## Rattus norvegicus Ptma (Prothymosin alpha) [P06302]

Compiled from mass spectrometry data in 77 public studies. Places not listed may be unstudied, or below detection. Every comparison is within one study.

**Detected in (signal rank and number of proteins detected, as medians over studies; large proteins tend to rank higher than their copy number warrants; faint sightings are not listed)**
cultured neuronal cells — #54 of 6300 (1 study)
submandibular gland — #84 of 4700 (1 study)
PC12 cells — #120 of 3600 (3 studies, 90 to 1100)
C6 cells — #80 of 1300 (1 study)
atrial cardiomyocytes — #170 of 4400 (1 study)
heart primordium — #310 of 7200 (1 study)
kidney tubules — #280 of 5900 (1 study)
glomerulus — #390 of 6200 (1 study)
cardiac fibroblasts — #270 of 2800 (1 study)
INS-1 832/13 cells — #310 of 3200 (1 study)
primitive heart tube — #520 of 7100 (1 study)
retina — #150 of 520 (2 studies, 110 to 200)
cardiomyocytes — #570 of 4000 (3 studies, 250 to 2000)
cortical neurons — #560 of 3300 (2 studies, 86 to 1000)
bronchoalveolar lavage fluid — #270 of 470 (1 study)
Sertoli cells — #860 of 4400 (1 study)
lung — #970 of 5100 (3 studies, 130 to 1600)
periodontal ligament — #350 of 600 (1 study)
right atrium — #1200 of 5700 (1 study)
brain — #990 of 3600 (4 studies, 550 to 2200)
left atrium — #1300 of 5600 (1 study)
heart ventricle — #780 of 2100 (1 study)
right ventricle — #970 of 3200 (2 studies, 630 to 1300)
left ventricle — #1300 of 5400 (1 study)
spleen — #940 of 2600 (1 study)
hippocampus — #1300 of 4400 (7 studies, 570 to 2700)
trigeminal ganglion — #1300 of 4800 (1 study)
cerebral cortex — #1200 of 3900 (1 study)
spermatocytes — #1300 of 4300 (1 study)
spermatids — #1300 of 4200 (1 study)
neocortex — #1200 of 3300 (1 study)
INS-1 cells — #1500 of 5000 (1 study)
visual cortex — #920 of 1900 (1 study)
NR8383 cells — #1300 of 3700 (2 studies, 390 to 2200)
cerebellum molecular layer — #1500 of 5100 (1 study)
kidney — #1500 of 3900 (4 studies, 900 to 3100)
RCS cells — #1500 of 3400 (1 study)
spinal cord — #2000 of 5500 (4 studies, 620 to 2400)
liver — #1600 of 3400 (9 studies, middle half 1100 to 2000)
testis — #1600 of 3100 (3 studies, 1100 to 2500)
heart — #1900 of 4500 (6 studies, 320 to 3800)
cerebellar white matter — #2000 of 4900 (1 study)
cardiomyocyte-neuron co-culture — #1400 of 2500 (1 study)
astrocytes — #1900 of 3700 (1 study)
frontal cortex — #2800 of 6700 (1 study)
bone marrow mesenchymal stromal cells — #3200 of 7300 (1 study)
skeletal muscle — #2200 of 3400 (1 study)
neurointermediate lobe of pituitary — #3400 of 7400 (2 studies, 3000 to 3700)
heart left ventricle — #2300 of 3300 (1 study)
medial prefrontal cortex — #2800 of 4500 (1 study)
INS-1E cells — #6600 of 10000 (1 study)

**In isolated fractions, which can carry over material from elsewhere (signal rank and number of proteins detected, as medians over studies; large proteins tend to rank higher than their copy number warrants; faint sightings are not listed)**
precision-cut lung slices, culture medium — #9 of 220 (1 study)
PC12 cells, culture medium — #66 of 1200 (1 study)
C6 cells, culture medium — #140 of 630 (1 study)
cultured neuronal cells, culture medium — #670 of 2900 (1 study)

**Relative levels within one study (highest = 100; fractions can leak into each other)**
spleen 100, lung 37, kidney 20, heart 11, down to brain 6
lung 100, testis 29, skeletal muscle 28, kidney 19
fractions of INS-1E cells: cytoplasm 100, whole 24, membranes 4

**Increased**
heart tissue of rats | myocardial infarction vs sham operation, 15 days after operation | 2.1× (n=3)
heart tissue of rats | 15 days vs day of myocardial infarction, untreated | quantified only in MI day 15 (n=3)
liver of adult female Wistar rats | pregnancy (day 18 of gestation) vs non-pregnant | 1.7× (n=7)
rat RCS chondrosarcoma cells | Torin1 vs untreated, wild type | 1.7× (n=4)

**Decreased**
membrane-enriched fraction of rat L6 myoblast cell line differentiated into myotubes | 3 days of differentiation vs undifferentiated myoblasts | 2.6× (n=3)
membrane-enriched fraction of rat L6 myoblast cell line differentiated into myotubes | 7-day myotubes vs undifferentiated myoblasts | 2.6× (n=3)
rat PC12 cells (total cell lysate) | ATG5 knockout vs wild type | 1.6× (n=3)

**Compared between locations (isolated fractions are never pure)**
Rattus norvegicus | cardiac fibroblasts vs cardiomyocytes | 2× higher (n=3)
femoral bone tissue of rats | defect callus with scaffold vs contralateral bone, diabetic rats, 21 days | 1.9× higher (n=4)
Rattus norvegicus INS-1E cells | cytoplasm vs total lysate | 2.4× higher (n=3)
Rattus norvegicus | lung vs kidney | 4.7× higher (n=4)
Rattus norvegicus | leg muscle vs kidney | 1.5× higher (n=4)
Rattus norvegicus | testis vs kidney | 1.5× higher (n=4)

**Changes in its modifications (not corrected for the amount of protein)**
S2 phosphorylation (P06302): differentiated rat L6 myotubes | hyperosmotic stress vs untreated | 2.7× higher (n=3)
S9 phosphorylation (P06302): differentiated rat L6 myotubes | aripiprazole vs untreated | 2.7× higher (n=4)
S9 phosphorylation (P06302): differentiated rat L6 myotubes | hyperosmotic stress vs untreated | 2.3× higher (n=3)